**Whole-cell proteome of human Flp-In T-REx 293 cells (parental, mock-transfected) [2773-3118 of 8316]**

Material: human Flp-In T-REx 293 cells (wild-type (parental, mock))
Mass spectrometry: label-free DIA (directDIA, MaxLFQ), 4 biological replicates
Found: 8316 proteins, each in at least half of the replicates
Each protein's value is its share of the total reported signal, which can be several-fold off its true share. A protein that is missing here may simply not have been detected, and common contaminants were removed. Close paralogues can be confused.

2773. ORC2	32 ppm
2774. TAOK3	32 ppm
2775. QNG1	32 ppm
2776. PIGG	32 ppm
2777. DICER1	32 ppm
2778. NUP62	32 ppm
2779. SLC11A2	32 ppm
2780. SLC35F6	32 ppm
2781. MAP2K2	32 ppm
2782. SLC25A12	32 ppm
2783. EZH2	32 ppm
2784. HIC2	32 ppm
2785. ATAD5	32 ppm
2786. GLB1L2	32 ppm
2787. ERC1	32 ppm
2788. TIMELESS	32 ppm
2789. RO60	32 ppm
2790. NXN	32 ppm
2791. MANF	32 ppm
2792. ATP13A1	32 ppm
2793. GPX1	32 ppm
2794. RITA1	32 ppm
2795. WNK2	32 ppm
2796. LIN7C	32 ppm
2797. SLC35B2	32 ppm
2798. PEX11B	32 ppm
2799. RRP36	32 ppm
2800. ITCH	32 ppm
2801. MRPL4	32 ppm
2802. ARG2	32 ppm
2803. EHHADH	32 ppm
2804. AFG3L2	32 ppm
2805. SUMF2	32 ppm
2806. KLHL9	32 ppm
2807. METTL9	32 ppm
2808. HMMR	32 ppm
2809. PCYT1A	31 ppm
2810. TMEM9	31 ppm
2811. ITGA5	31 ppm
2812. KDM1B	31 ppm
2813. ASH2L	31 ppm
2814. GALK1	31 ppm
2815. AAGAB	31 ppm
2816. POLG	31 ppm
2817. NDUFA12	31 ppm
2818. SPTBN2	31 ppm
2819. FTO	31 ppm
2820. INTS4	31 ppm
2821. THNSL1	31 ppm
2822. ARK2N	31 ppm
2823. TOE1	31 ppm
2824. MRPL53	31 ppm
2825. HECTD3	31 ppm
2826. CUSTOS	31 ppm
2827. TOPBP1	31 ppm
2828. NSD1	31 ppm
2829. ITPRID2	31 ppm
2830. UBA5	31 ppm
2831. UCK2	31 ppm
2832. NT5C3A	31 ppm
2833. PPP1R8	31 ppm
2834. PDK3	31 ppm
2835. EXOSC2	31 ppm
2836. RBIS	31 ppm
2837. MINPP1	31 ppm
2838. RING1	31 ppm
2839. DYNC2H1	31 ppm
2840. TNKS1BP1	31 ppm
2841. HERC2	31 ppm
2842. MYO1E	31 ppm
2843. QSOX2	31 ppm
2844. SLC5A6	31 ppm
2845. NFIX	31 ppm
2846. LYAR	31 ppm
2847. ZGPAT	31 ppm
2848. PCID2	31 ppm
2849. AP3M1	31 ppm
2850. DNAJC17	31 ppm
2851. MNAT1	31 ppm
2852. NSMCE1	31 ppm
2853. PSRC1	31 ppm
2854. REXO2	30 ppm
2855. NMD3	30 ppm
2856. CSNK1G2/CSNK1G3	30 ppm
2857. HMCES	30 ppm
2858. INTS10	30 ppm
2859. PIP4K2A	30 ppm
2860. RDH14	30 ppm
2861. TSPAN6	30 ppm
2862. TOR1AIP2	30 ppm
2863. SETDB1	30 ppm
2864. CDC34	30 ppm
2865. NIF3L1	30 ppm
2866. RSBN1	30 ppm
2867. POMK	30 ppm
2868. TBC1D13	30 ppm
2869. VPS13A	30 ppm
2870. PTPN23	30 ppm
2871. MRPS18A	30 ppm
2872. MRPS14	30 ppm
2873. GBF1	30 ppm
2874. CCDC51	30 ppm
2875. STX4	30 ppm
2876. NOB1	30 ppm
2877. NUP58	30 ppm
2878. DNPEP	30 ppm
2879. RNF114	30 ppm
2880. PCCA	30 ppm
2881. H1-0	30 ppm
2882. PRKAA1	30 ppm
2883. VRK1	30 ppm
2884. LENG1	30 ppm
2885. PDCD10	30 ppm
2886. SBNO1	30 ppm
2887. SNX18	30 ppm
2888. SPG21	30 ppm
2889. DHDDS	30 ppm
2890. ZNHIT6	30 ppm
2891. ACSS1	30 ppm
2892. MRPL50	30 ppm
2893. TOM1L1	30 ppm
2894. TFCP2	30 ppm
2895. PIAS4	30 ppm
2896. PIK3R4	30 ppm
2897. EXOC3	30 ppm
2898. CAMK2B	30 ppm
2899. TCEAL4	30 ppm
2900. TTC19	30 ppm
2901. GLB1	30 ppm
2902. TTC5	30 ppm
2903. NUFIP1	30 ppm
2904. MTIF2	30 ppm
2905. ATP6V1E1	30 ppm
2906. SEC62	29 ppm
2907. GGA1	29 ppm
2908. PPP2R5C	29 ppm
2909. SNX27	29 ppm
2910. QTRT2	29 ppm
2911. SMARCAD1	29 ppm
2912. RPIA	29 ppm
2913. ERO1B	29 ppm
2914. EXOC1	29 ppm
2915. MYBL2	29 ppm
2916. CBLL1	29 ppm
2917. PEX1	29 ppm
2918. MCM10	29 ppm
2919. PKP4	29 ppm
2920. LRRFIP2	29 ppm
2921. UCHL5	29 ppm
2922. BRMS1	29 ppm
2923. USE1	29 ppm
2924. ARMCX3	29 ppm
2925. ATG3	29 ppm
2926. ARID2	29 ppm
2927. RPL15	29 ppm
2928. PPP4R2	29 ppm
2929. SELENON	29 ppm
2930. RBM6	29 ppm
2931. C1orf174	29 ppm
2932. SLMAP	29 ppm
2933. ERCC6L	29 ppm
2934. BOLA2	29 ppm
2935. HMG20A	29 ppm
2936. PRDM2	29 ppm
2937. GORASP2	29 ppm
2938. TNRC18	29 ppm
2939. STRN	29 ppm
2940. SKP2	29 ppm
2941. PRKCB	29 ppm
2942. IGBP1	29 ppm
2943. ZC3HC1	29 ppm
2944. PRKRA	29 ppm
2945. LACTB2	29 ppm
2946. TWNK	29 ppm
2947. NRDE2	29 ppm
2948. PANK4	29 ppm
2949. NDUFS6	29 ppm
2950. SPRYD7	29 ppm
2951. RNPS1	29 ppm
2952. PITHD1	28 ppm
2953. HEATR3	28 ppm
2954. MRPS2	28 ppm
2955. SKI	28 ppm
2956. NCEH1	28 ppm
2957. AIDA	28 ppm
2958. PPP6R1	28 ppm
2959. OTUD5	28 ppm
2960. POLG2	28 ppm
2961. AGAP3	28 ppm
2962. NECAP1	28 ppm
2963. SUPT4H1	28 ppm
2964. CAPNS1	28 ppm
2965. TNIK	28 ppm
2966. HTRA2	28 ppm
2967. PRCC	28 ppm
2968. SCAMP1	28 ppm
2969. PSME3IP1	28 ppm
2970. TRAPPC2L	28 ppm
2971. DLGAP5	28 ppm
2972. RTN4IP1	28 ppm
2973. PLCB3	28 ppm
2974. CHMP2B	28 ppm
2975. YBEY	28 ppm
2976. NISCH	28 ppm
2977. TOR3A	28 ppm
2978. TPRKB	28 ppm
2979. KCT2	28 ppm
2980. NHLRC2	28 ppm
2981. ATP6AP2	28 ppm
2982. TXNDC12	28 ppm
2983. TERF2	28 ppm
2984. FAM114A2	28 ppm
2985. NDC80	28 ppm
2986. POM121C	28 ppm
2987. CIRBP	28 ppm
2988. RSU1	28 ppm
2989. ATP5ME	28 ppm
2990. NEU1	28 ppm
2991. OSBPL11	28 ppm
2992. PIBF1	28 ppm
2993. CHD3	28 ppm
2994. ATAT1	28 ppm
2995. ZHX1	28 ppm
2996. CHD7	28 ppm
2997. NRM	28 ppm
2998. ABI2	28 ppm
2999. STK4	28 ppm
3000. RTN2	28 ppm
3001. DPM3	28 ppm
3002. NCAPD3	28 ppm
3003. HNRNPLL	27 ppm
3004. SPAG7	27 ppm
3005. SBNO2	27 ppm
3006. PEG10	27 ppm
3007. GNE	27 ppm
3008. PCNX3	27 ppm
3009. KIF18B	27 ppm
3010. SLC25A33	27 ppm
3011. LMAN2L	27 ppm
3012. UXT	27 ppm
3013. SYAP1	27 ppm
3014. EBF3	27 ppm
3015. DMAC2	27 ppm
3016. GOLT1B	27 ppm
3017. CD320	27 ppm
3018. NUP42	27 ppm
3019. THEM4	27 ppm
3020. SLC25A22	27 ppm
3021. PRXL2A	27 ppm
3022. MPP7	27 ppm
3023. STXBP2	27 ppm
3024. SKA1	27 ppm
3025. ISYNA1	27 ppm
3026. HERC5	27 ppm
3027. HMOX1	27 ppm
3028. RPS5	27 ppm
3029. ESS2	27 ppm
3030. DRG2	27 ppm
3031. GAK	27 ppm
3032. ISG20L2	27 ppm
3033. CEP43	27 ppm
3034. HMGN5	27 ppm
3035. ECT2	27 ppm
3036. MAP4K4	27 ppm
3037. MLH1	27 ppm
3038. XPO6	27 ppm
3039. FKBP15	27 ppm
3040. KNTC1	27 ppm
3041. NUDT5	27 ppm
3042. LSM8	27 ppm
3043. MFSD1	27 ppm
3044. ITPR1	27 ppm
3045. MRPS10	27 ppm
3046. MTR	27 ppm
3047. USP15	27 ppm
3048. CTBP1	27 ppm
3049. IGF2BP2	27 ppm
3050. ARIH1	27 ppm
3051. PTGES2	27 ppm
3052. DPY19L1	27 ppm
3053. TAB1	27 ppm
3054. ARAF	27 ppm
3055. ENOPH1	27 ppm
3056. PIPSL	27 ppm
3057. SELENBP1	27 ppm
3058. GRK6	27 ppm
3059. SLIT2	26 ppm
3060. PLGRKT	26 ppm
3061. ZCCHC4	26 ppm
3062. PRCP	26 ppm
3063. TUBGCP4	26 ppm
3064. RPL36A	26 ppm
3065. ESRP2	26 ppm
3066. YPEL5	26 ppm
3067. SLC25A17	26 ppm
3068. PALM2AKAP2	26 ppm
3069. BCORL1	26 ppm
3070. MACROD1	26 ppm
3071. CENPE	26 ppm
3072. OSBPL5	26 ppm
3073. XPNPEP1	26 ppm
3074. ZNF629	26 ppm
3075. TOP3B	26 ppm
3076. RTRAF	26 ppm
3077. RABL3	26 ppm
3078. TDRD3	26 ppm
3079. TAF3	26 ppm
3080. ECSIT	26 ppm
3081. UGT8	26 ppm
3082. PMM2	26 ppm
3083. SMG8	26 ppm
3084. UBAC2	26 ppm
3085. TIMM21	26 ppm
3086. TAPBP	26 ppm
3087. MAP2K4	26 ppm
3088. GPR107	26 ppm
3089. ZCCHC17	26 ppm
3090. PARL	26 ppm
3091. FUCA1	26 ppm
3092. STX6	26 ppm
3093. PTGFRN	26 ppm
3094. ZNF888	26 ppm
3095. GLCE	26 ppm
3096. SPAG5	26 ppm
3097. STIM2	26 ppm
3098. CTSB	26 ppm
3099. USF1	26 ppm
3100. NCOA6	26 ppm
3101. YIF1A	26 ppm
3102. TM2D3	26 ppm
3103. TARBP2	26 ppm
3104. WRN	26 ppm
3105. YEATS2	26 ppm
3106. STXBP4	26 ppm
3107. ELOB	26 ppm
3108. WDHD1	26 ppm
3109. TIMM23	26 ppm
3110. KHDC4	25 ppm
3111. COLEC12	25 ppm
3112. LRRC8A	25 ppm
3113. FBXL18	25 ppm
3114. PMPCB	25 ppm
3115. ITSN1	25 ppm
3116. EXOC5	25 ppm
3117. KMT2B	25 ppm
3118. MPDZ	25 ppm